Title: Whole-cell proteome of Escherichia coli K-12 MG1655 strains with and without F1-ATPase overexpression, grown anaerobically [1-323 of 1294]

Escherichia coli K-12 cells were grown anaerobically on glucose. Some strains overexpressed the genes for the soluble F1 part of the ATP synthase, which on its own hydrolyses ATP and so raises the cell's ATP demand to different degrees; others were control strains. This list pools all of these strains.

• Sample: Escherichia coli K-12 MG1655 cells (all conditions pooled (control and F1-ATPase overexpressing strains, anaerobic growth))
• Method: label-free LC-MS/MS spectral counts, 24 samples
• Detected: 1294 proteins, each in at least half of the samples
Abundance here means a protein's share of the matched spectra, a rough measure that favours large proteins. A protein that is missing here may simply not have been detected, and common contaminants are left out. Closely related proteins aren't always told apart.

• ompC (Outer membrane porin C) | 1.7%
• adhE (Bifunctional aldehyde-alcohol dehydrogenase AdhE) | 1.3%
• tufA/tufB (Elongation factor Tu 1) | 1.3%
• gapA (Glyceraldehyde-3-phosphate dehydrogenase A) | 1.1%
• oppA (Periplasmic oligopeptide-binding protein OppA) | 1%
• groEL (Chaperonin GroEL) | 1%
• eno (Enolase) | 0.93%
• rpsA (Small ribosomal subunit protein bS1) | 0.92%
• dnaK (Chaperone protein DnaK) | 0.88%
• ompA (Outer membrane protein A) | 0.86%
• fusA (Elongation factor G) | 0.8%
• atpD (ATP synthase subunit beta) | 0.77%
• pgk (Phosphoglycerate kinase) | 0.7%
• pflB (Formate acetyltransferase 1) | 0.7%
• gltB (Glutamate synthase [NADPH] large chain) | 0.61%
• ptsI (Phosphoenolpyruvate-protein phosphotransferase) | 0.58%
• ompF (Outer membrane porin F) | 0.56%
• rpoC (DNA-directed RNA polymerase subunit beta') | 0.53%
• clpB (Chaperone protein ClpB) | 0.53%
• rplL (Large ribosomal subunit protein bL12) | 0.5%
• cysK (Cysteine synthase A) | 0.5%
• atpA (ATP synthase subunit alpha) | 0.48%
• argG (Argininosuccinate synthase) | 0.48%
• pykF (Pyruvate kinase I) | 0.47%
• metE (5-methyltetrahydropteroyltriglutamate--homocysteine methyltransferase) | 0.47%
• ilvC (Ketol-acid reductoisomerase (NADP(+))) | 0.46%
• rpoB (DNA-directed RNA polymerase subunit beta) | 0.46%
• infB (Translation initiation factor IF-2) | 0.45%
• tig (Trigger factor) | 0.45%
• glyA (Serine hydroxymethyltransferase) | 0.43%
• metQ (D-methionine-binding lipoprotein MetQ) | 0.43%
• rpsD (Small ribosomal subunit protein uS4) | 0.43%
• cspC (Cold shock-like protein CspC) | 0.39%
• ompT (Protease 7) | 0.38%
• thrA (Bifunctional aspartokinase/homoserine dehydrogenase 1) | 0.37%
• ppc (Phosphoenolpyruvate carboxylase) | 0.37%
• rplI (Large ribosomal subunit protein bL9) | 0.37%
• ptsH (Phosphocarrier protein HPr) | 0.36%
• guaB (Inosine-5'-monophosphate dehydrogenase) | 0.36%
• gltD (Glutamate synthase [NADPH] small chain) | 0.36%
• serA (D-3-phosphoglycerate dehydrogenase) | 0.36%
• glnA (Glutamine synthetase) | 0.35%
• groES (Co-chaperonin GroES) | 0.35%
• pyrI (Aspartate carbamoyltransferase regulatory chain) | 0.35%
• pta (Phosphate acetyltransferase) | 0.35%
• carB (Carbamoyl phosphate synthase large chain) | 0.35%
• tsf (Elongation factor Ts) | 0.34%
• metK (S-adenosylmethionine synthase) | 0.34%
• lpp (Major outer membrane lipoprotein Lpp) | 0.32%
• ackA (Acetate kinase) | 0.31%
• rho (Transcription termination factor Rho) | 0.3%
• rpsB (Small ribosomal subunit protein uS2) | 0.3%
• gdhA (NADP-specific glutamate dehydrogenase) | 0.3%
• purL (Phosphoribosylformylglycinamidine synthase) | 0.29%
• rpsG (Small ribosomal subunit protein uS7) | 0.29%
• asd (Aspartate-semialdehyde dehydrogenase) | 0.29%
• tpiA (Triosephosphate isomerase) | 0.29%
• pykA (Pyruvate kinase II) | 0.28%
• livJ (Leu/Ile/Val-binding protein) | 0.28%
• rplF (Large ribosomal subunit protein uL6) | 0.28%
• rplE (Large ribosomal subunit protein uL5) | 0.28%
• htpG (Chaperone protein HtpG) | 0.28%
• rplB (Large ribosomal subunit protein uL2) | 0.27%
• rplX (Large ribosomal subunit protein uL24) | 0.27%
• aceE (Pyruvate dehydrogenase E1 component) | 0.27%
• dapD (2,3,4,5-tetrahydropyridine-2,6-dicarboxylate N-succinyltransferase) | 0.26%
• pheT (Phenylalanine--tRNA ligase beta subunit) | 0.26%
• rpoA (DNA-directed RNA polymerase subunit alpha) | 0.26%
• pyrB (Aspartate carbamoyltransferase catalytic subunit) | 0.26%
• leuC (3-isopropylmalate dehydratase large subunit) | 0.26%
• valS (Valine--tRNA ligase) | 0.25%
• dppA (Dipeptide-binding protein) | 0.25%
• purH (Bifunctional purine biosynthesis protein PurH) | 0.25%
• gnd (6-phosphogluconate dehydrogenase, decarboxylating) | 0.25%
• ahpC (Alkyl hydroperoxide reductase C) | 0.25%
• crr (PTS system glucose-specific EIIA component) | 0.25%
• ftsZ (Cell division protein FtsZ) | 0.24%
• ftsH (ATP-dependent zinc metalloprotease FtsH) | 0.24%
• gpmI (2,3-bisphosphoglycerate-independent phosphoglycerate mutase) | 0.24%
• ileS (Isoleucine--tRNA ligase) | 0.24%
• rpsE (Small ribosomal subunit protein uS5) | 0.24%
• thrC (Threonine synthase) | 0.24%
• ettA (Energy-dependent translational throttle protein EttA) | 0.24%
• rplC (Large ribosomal subunit protein uL3) | 0.23%
• serC (Phosphoserine aminotransferase) | 0.23%
• adk (Adenylate kinase) | 0.23%
• lpdA (Dihydrolipoyl dehydrogenase) | 0.23%
• cysI (Sulfite reductase [NADPH] hemoprotein beta-component) | 0.23%
• maoP (Macrodomain Ori protein) | 0.23%
• lysC (Lysine-sensitive aspartokinase 3) | 0.22%
• grcA (Autonomous glycyl radical cofactor) | 0.22%
• pnp (Polyribonucleotide nucleotidyltransferase) | 0.22%
• tktA (Transketolase 1) | 0.22%
• tolC (Outer membrane protein TolC) | 0.22%
• leuA (2-isopropylmalate synthase) | 0.21%
• mdtE (Multidrug resistance protein MdtE) | 0.21%
• bamA (Outer membrane protein assembly factor BamA) | 0.21%
• rplD (Large ribosomal subunit protein uL4) | 0.21%
• rplR (Large ribosomal subunit protein uL18) | 0.21%
• lacZ (Beta-galactosidase) | 0.21%
• gadB (Glutamate decarboxylase beta) | 0.21%
• alaS (Alanine--tRNA ligase) | 0.21%
• rpsK (Small ribosomal subunit protein uS11) | 0.21%
• tcyJ (L-cystine-binding protein TcyJ) | 0.2%
• glyS (Glycine--tRNA ligase beta subunit) | 0.2%
• fbaA (Fructose-bisphosphate aldolase class 2) | 0.2%
• aceB (Malate synthase A) | 0.2%
• argD (Acetylornithine/succinyldiaminopimelate aminotransferase) | 0.19%
• ydgH (Protein YdgH) | 0.19%
• rpmA (Large ribosomal subunit protein bL27) | 0.19%
• mdh (Malate dehydrogenase) | 0.19%
• tpx (Thiol peroxidase) | 0.19%
• acrA (Multidrug efflux pump subunit AcrA) | 0.19%
• hslU (ATP-dependent protease ATPase subunit HslU) | 0.19%
• rne (Ribonuclease E) | 0.19%
• slyB (Outer membrane lipoprotein SlyB) | 0.19%
• wrbA (NAD(P)H dehydrogenase (quinone)) | 0.19%
• argH (Argininosuccinate lyase) | 0.19%
• lon (Lon protease) | 0.19%
• ahpF (Alkyl hydroperoxide reductase subunit F) | 0.19%
• rplN (Large ribosomal subunit protein uL14) | 0.18%
• rpsJ (Small ribosomal subunit protein uS10) | 0.18%
• frdA (Fumarate reductase flavoprotein subunit) | 0.18%
• minD (Septum site-determining protein MinD) | 0.18%
• hisJ (Histidine-binding periplasmic protein) | 0.18%
• argI (Ornithine carbamoyltransferase subunit I) | 0.18%
• aceA (Isocitrate lyase) | 0.18%
• rpmF (Large ribosomal subunit protein bL32) | 0.17%
• hns (DNA-binding protein H-NS) | 0.17%
• fbaB (Fructose-bisphosphate aldolase class 1) | 0.17%
• artJ (ABC transporter arginine-binding protein 1) | 0.17%
• rplY (Large ribosomal subunit protein bL25) | 0.17%
• narH (Respiratory nitrate reductase 1 beta chain) | 0.17%
• narG (Respiratory nitrate reductase 1 alpha chain) | 0.17%
• ppiB (Peptidyl-prolyl cis-trans isomerase B) | 0.17%
• rplV (Large ribosomal subunit protein uL22) | 0.17%
• gyrB (DNA gyrase subunit B) | 0.17%
• manX (PTS system mannose-specific EIIAB component) | 0.17%
• gltX (Glutamate--tRNA ligase) | 0.17%
• trxA (Thioredoxin 1) | 0.17%
• aroG (Phospho-2-dehydro-3-deoxyheptonate aldolase, Phe-sensitive) | 0.17%
• tyrS (Tyrosine--tRNA ligase) | 0.17%
• carA (Carbamoyl phosphate synthase small chain) | 0.17%
• aceF (Dihydrolipoyllysine-residue acetyltransferase component of pyruvate dehydrogenase complex) | 0.17%
• rplM (Large ribosomal subunit protein uL13) | 0.16%
• cspE (Cold shock-like protein CspE) | 0.16%
• nusA (Transcription termination/antitermination protein NusA) | 0.16%
• atpF (ATP synthase subunit b) | 0.16%
• purA (Adenylosuccinate synthetase) | 0.16%
• rpsI (Small ribosomal subunit protein uS9) | 0.16%
• leuS (Leucine--tRNA ligase) | 0.16%
• rpsS (Small ribosomal subunit protein uS19) | 0.16%
• cysP (Thiosulfate-binding protein) | 0.16%
• gyrA (DNA gyrase subunit A) | 0.16%
• metH (Methionine synthase) | 0.16%
• ydgA (Protein YdgA) | 0.15%
• hisG (ATP phosphoribosyltransferase) | 0.15%
• guaA (GMP synthase [glutamine-hydrolyzing]) | 0.15%
• rplO (Large ribosomal subunit protein uL15) | 0.15%
• gltA (Citrate synthase) | 0.15%
• dps (DNA protection during starvation protein) | 0.15%
• aspC (Aspartate aminotransferase) | 0.15%
• accC (Biotin carboxylase) | 0.15%
• katG (Catalase-peroxidase) | 0.15%
• fabB (3-oxoacyl-[acyl-carrier-protein] synthase 1) | 0.15%
• luxS (S-ribosylhomocysteine lyase) | 0.15%
• tolB (Tol-Pal system protein TolB) | 0.15%
• ilvD (Dihydroxy-acid dehydratase) | 0.15%
• yeaD (Putative glucose-6-phosphate 1-epimerase) | 0.15%
• ppiD (Periplasmic chaperone PpiD) | 0.15%
• lysS (Lysine--tRNA ligase) | 0.15%
• dmsA (Dimethyl sulfoxide reductase DmsA) | 0.15%
• atpG (ATP synthase gamma chain) | 0.14%
• talB (Transaldolase B) | 0.14%
• deoB (Phosphopentomutase) | 0.14%
• rpsQ (Small ribosomal subunit protein uS17) | 0.14%
• rpsL (Small ribosomal subunit protein uS12) | 0.14%
• argA (Amino-acid acetyltransferase) | 0.14%
• pgi (Glucose-6-phosphate isomerase) | 0.14%
• osmC (Peroxiredoxin OsmC) | 0.14%
• rplS (Large ribosomal subunit protein bL19) | 0.14%
• rplK (Large ribosomal subunit protein uL11) | 0.14%
• secA (Protein translocase subunit SecA) | 0.14%
• upp (Uracil phosphoribosyltransferase) | 0.14%
• pgl (6-phosphogluconolactonase) | 0.14%
• codA (Cytosine deaminase) | 0.14%
• leuB (3-isopropylmalate dehydrogenase) | 0.14%
• metAS (Homoserine O-succinyltransferase) | 0.13%
• pfkB (ATP-dependent 6-phosphofructokinase isozyme 2) | 0.13%
• dnaJ (Chaperone protein DnaJ) | 0.13%
• osmE (Osmotically-inducible putative lipoprotein OsmE) | 0.13%
• artI (Putative ABC transporter arginine-binding protein 2) | 0.13%
• serS (Serine--tRNA ligase) | 0.13%
• yajQ (Nucleotide-binding protein YajQ) | 0.13%
• asnS (Asparagine--tRNA ligase) | 0.13%
• hyaB (Hydrogenase-1 large chain) | 0.13%
• skp (Chaperone protein Skp) | 0.13%
• degP (Periplasmic serine endoprotease DegP) | 0.13%
• oppF (Oligopeptide transport ATP-binding protein OppF) | 0.13%
• damX (Cell division protein DamX) | 0.13%
• proA (Gamma-glutamyl phosphate reductase) | 0.13%
• typA (GTP-binding protein TypA/BipA) | 0.13%
• purC (Phosphoribosylaminoimidazole-succinocarboxamide synthase) | 0.13%
• rplA (Large ribosomal subunit protein uL1) | 0.13%
• pdxB (Erythronate-4-phosphate dehydrogenase) | 0.13%
• dapB (4-hydroxy-tetrahydrodipicolinate reductase) | 0.13%
• rpsF (Small ribosomal subunit protein bS6) | 0.13%
• udp (Uridine phosphorylase) | 0.12%
• pgm (Phosphoglucomutase) | 0.12%
• lptD (LPS-assembly protein LptD) | 0.12%
• acnB (Aconitate hydratase B) | 0.12%
• moaB (Molybdenum cofactor biosynthesis protein B) | 0.12%
• rplJ (Large ribosomal subunit protein uL10) | 0.12%
• kdsA (2-dehydro-3-deoxyphosphooctonate aldolase) | 0.12%
• cysJ (Sulfite reductase [NADPH] flavoprotein alpha-component) | 0.12%
• fabI (Enoyl-[acyl-carrier-protein] reductase [NADH] FabI) | 0.12%
• glnS (Glutamine--tRNA ligase) | 0.12%
• yfeX (Dye-decolorizing peroxidase YfeX) | 0.12%
• pmbA (Metalloprotease PmbA) | 0.12%
• panC (Pantothenate synthetase) | 0.12%
• yccJ (Uncharacterized protein YccJ) | 0.12%
• rplU (Large ribosomal subunit protein bL21) | 0.12%
• talA (Transaldolase A) | 0.11%
• nirB (Nitrite reductase (NADH) large subunit) | 0.11%
• metL (Bifunctional aspartokinase/homoserine dehydrogenase 2) | 0.11%
• prs (Ribose-phosphate pyrophosphokinase) | 0.11%
• recA (Protein RecA) | 0.11%
• slp (Outer membrane protein Slp) | 0.11%
• katE (Catalase HPII) | 0.11%
• frr (Ribosome-recycling factor) | 0.11%
• metG (Methionine--tRNA ligase) | 0.11%
• pyrG (CTP synthase) | 0.11%
• zwf (Glucose-6-phosphate 1-dehydrogenase) | 0.11%
• stpA (DNA-binding protein StpA) | 0.11%
• nadE (NH(3)-dependent NAD(+) synthetase) | 0.11%
• rnb (Exoribonuclease 2) | 0.11%
• nfsB (Oxygen-insensitive NAD(P)H nitroreductase) | 0.11%
• cbpA (Curved DNA-binding protein) | 0.11%
• deoD (Purine nucleoside phosphorylase DeoD-type) | 0.11%
• thiC (Phosphomethylpyrimidine synthase) | 0.11%
• gpmA (2,3-bisphosphoglycerate-dependent phosphoglycerate mutase) | 0.11%
• acpP (Acyl carrier protein) | 0.11%
• hdeB (Acid stress chaperone HdeB) | 0.11%
• hyaA (Hydrogenase-1 small chain) | 0.11%
• aroF (Phospho-2-dehydro-3-deoxyheptonate aldolase, Tyr-sensitive) | 0.11%
• hdeA (Acid stress chaperone HdeA) | 0.11%
• infC (Translation initiation factor IF-3) | 0.11%
• ygfZ (tRNA-modifying protein YgfZ) | 0.11%
• sbp (Sulfate-binding protein) | 0.11%
• asnB (Asparagine synthetase B [glutamine-hydrolyzing]) | 0.1%
• rpsC (Small ribosomal subunit protein uS3) | 0.1%
• kbp (Potassium binding protein Kbp) | 0.1%
• pyrD (Dihydroorotate dehydrogenase (quinone)) | 0.1%
• prfB (Peptide chain release factor RF2) | 0.1%
• degQ (Periplasmic pH-dependent serine endoprotease DegQ) | 0.1%
• rpsU (Small ribosomal subunit protein bS21) | 0.1%
• mreB (Cell shape-determining protein MreB) | 0.1%
• dmsB (Anaerobic dimethyl sulfoxide reductase chain B) | 0.1%
• purT (Formate-dependent phosphoribosylglycinamide formyltransferase) | 0.1%
• borD (Prophage lipoprotein Bor homolog) | 0.1%
• yahK (Aldehyde reductase YahK) | 0.1%
• pepT (Peptidase T) | 0.1%
• glnH (Glutamine-binding periplasmic protein) | 0.1%
• ychF (Ribosome-binding ATPase YchF) | 0.1%
• gatY (D-tagatose-1,6-bisphosphate aldolase subunit GatY) | 0.1%
• fldA (Flavodoxin 1) | 0.1%
• yhgF (Protein YhgF) | 0.1%
• hupB (DNA-binding protein HU-beta) | 0.099%
• iscS (Cysteine desulfurase IscS) | 0.098%
• ilvA (L-threonine dehydratase biosynthetic IlvA) | 0.098%
• suhB (Nus factor SuhB) | 0.098%
• polA (DNA polymerase I) | 0.098%
• selD (Selenide, water dikinase) | 0.097%
• oppD (Oligopeptide transport ATP-binding protein OppD) | 0.097%
• purF (Amidophosphoribosyltransferase) | 0.096%
• ushA (Protein UshA) | 0.096%
• ydfZ (Putative selenoprotein YdfZ) | 0.095%
• ydiJ (D-2-hydroxyglutarate dehydrogenase) | 0.095%
• pyrC (Dihydroorotase) | 0.095%
• mukB (Chromosome partition protein MukB) | 0.095%
• proQ (RNA chaperone ProQ) | 0.095%
• wzzB (Chain length determinant protein) | 0.095%
• rpsO (Small ribosomal subunit protein uS15) | 0.094%
• accD (Acetyl-coenzyme A carboxylase carboxyl transferase subunit beta) | 0.094%
• yggE (Uncharacterized protein YggE) | 0.094%
• secD (Protein translocase subunit SecD) | 0.093%
• trxB (Thioredoxin reductase) | 0.093%
• uspG (Universal stress protein UP12) | 0.093%
• greA (Transcription elongation factor GreA) | 0.093%
• ptsG (PTS system glucose-specific EIICB component) | 0.093%
• aspS (Aspartate--tRNA ligase) | 0.092%
• aroA (3-phosphoshikimate 1-carboxyvinyltransferase) | 0.092%
• rpoZ (DNA-directed RNA polymerase subunit omega) | 0.092%
• dacC (D-alanyl-D-alanine carboxypeptidase DacC) | 0.091%
• ridA (2-iminobutanoate/2-iminopropanoate deaminase) | 0.091%
• yfiF (Uncharacterized tRNA/rRNA methyltransferase YfiF) | 0.091%
• yibN (Uncharacterized protein YibN) | 0.091%
• glmU (Bifunctional protein GlmU) | 0.091%
• pheS (Phenylalanine--tRNA ligase alpha subunit) | 0.09%
• rpmD (Large ribosomal subunit protein uL30) | 0.09%
• mgtA (Magnesium-transporting ATPase, P-type 1) | 0.09%
• pckA (Phosphoenolpyruvate carboxykinase (ATP)) | 0.09%
• yaeH (UPF0325 protein YaeH) | 0.09%
• purD (Phosphoribosylamine--glycine ligase) | 0.09%
• iadA (Isoaspartyl dipeptidase) | 0.089%
• ydjA (Putative NAD(P)H nitroreductase YdjA) | 0.089%
• hemX (Protein HemX) | 0.089%
• glgA (Glycogen synthase) | 0.089%
• infA (Translation initiation factor IF-1) | 0.088%
• mdoG (Glucans biosynthesis protein G) | 0.088%
• ribC (Riboflavin synthase) | 0.088%
• ispG (4-hydroxy-3-methylbut-2-en-1-yl diphosphate synthase (flavodoxin)) | 0.087%
• appA (Phytase AppA) | 0.087%
• pepN (Aminopeptidase N) | 0.087%
• clpA (ATP-dependent Clp protease ATP-binding subunit ClpA) | 0.086%
• hflK (Modulator of FtsH protease HflK) | 0.086%
• zapB (Cell division protein ZapB) | 0.086%
• hisA (1-(5-phosphoribosyl)-5-[(5-phosphoribosylamino)methylideneamino] imidazole-4-carboxamide isomerase) | 0.086%
• ompX (Outer membrane protein X) | 0.086%
• nlpA (Lipoprotein 28) | 0.085%
• glmS (Glutamine--fructose-6-phosphate aminotransferase [isomerizing]) | 0.085%
• cysM (Cysteine synthase B) | 0.084%
• thrS (Threonine--tRNA ligase) | 0.084%

Fermentation enzymes typical of anaerobic growth rank high, including the alcohol dehydrogenase AdhE, pyruvate formate-lyase (pflB) and the acetate pathway enzymes Pta and AckA, alongside glycolytic enzymes such as GapA, enolase and phosphoglycerate kinase. The ATP synthase alpha and beta subunits (atpA, atpD) appear among the more abundant proteins, partly because the pool includes strains that overexpress the F1 subunits. Values are each protein's share of all spectral counts, not absolute amounts.